# DG 18:2_18:3

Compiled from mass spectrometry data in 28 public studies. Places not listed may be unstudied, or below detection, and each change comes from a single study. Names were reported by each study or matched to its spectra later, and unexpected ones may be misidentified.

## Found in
• blood plasma (Homo sapiens) [6 studies]
• liver (Mus musculus) [5 studies]
• blood plasma (Mus musculus) [4 studies]
• feces (Mus musculus) [2 studies]
• liver tumor (Mus musculus) [2 studies]
• lung (Mus musculus) [2 studies]
• liver (Rattus norvegicus) [2 studies]
• aerial parts (Arabidopsis thaliana) [1 study]
• shoot (Arabidopsis thaliana) [1 study]
• head (Drosophila melanogaster) [1 study]
• fruit (Fragaria x ananassa) [1 study]
• subcutaneous adipose tissue (Homo sapiens) [1 study]
• visceral adipose tissue (Homo sapiens) [1 study]
• adipose stem cells (Homo sapiens) [1 study]
• adrenal gland (Mus musculus) [1 study]
• brown adipose tissue (Mus musculus) [1 study]
• ear skin (Mus musculus) [1 study]
• kidney (Mus musculus) [1 study]
• small intestine (Mus musculus) [1 study]
• white adipose tissue (Mus musculus) [1 study]
• cecal contents (Mus musculus) [1 study]
• cecal contents (Mus musculus with Clostridioides difficile) [1 study]
• gastroesophageal junction (Mus musculus) [1 study]
• lung (Mus musculus with Mycobacterium tuberculosis) [1 study]
• adipose tissue (Mus musculus) [1 study]
• inguinal adipose tissue (Mus musculus) [1 study]
• perigonadal adipose tissue (Mus musculus) [1 study]
• perigonadal white adipose tissue (Mus musculus) [1 study]
• leaf (Ocimum basilicum) [1 study]
• aerial parts (Oryza sativa) [1 study]
• blood plasma (Rattus norvegicus) [1 study]
• kidney (Rattus norvegicus) [1 study]
• fruit (Solanum lycopersicum) [1 study]
• aerial parts (Solanum melongena) [1 study]

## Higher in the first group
• EDTA blood plasma of 10-month-old male db/m mice; night (ZT17) vs day (ZT5) in db/m mice: 3.6× (n=3)
• liver of 8-10 week old male C57BL/6J mice; Fads2 knockout vs wild type: 2× (n=3)
• liver of pregnant mice at gestational day 17; LPS (5 h) vs vehicle: 1.7× (n=7)
• perigonadal white adipose tissue of adult mice; adipocyte-specific HSL knockout vs control: 9.4× (n=4)

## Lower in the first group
• serum of adult mice; whole-body Gclc knockout vs wild type, both tamoxifen-treated: 3.9× (n=4)
• human feces; colorectal cancer vs healthy controls: 2.8× (n=30)
• liver of adult male mice; chronic 10% CCl4 vs olive oil control: 2.2× (n=6)
• lung of adult female BALB/c mice; 4 weeks after Mycobacterium tuberculosis infection vs uninfected: 1.5× (n=6)
• lung of adult female BALB/c mice; 12 weeks after Mycobacterium tuberculosis infection vs uninfected: 1.6× (n=5)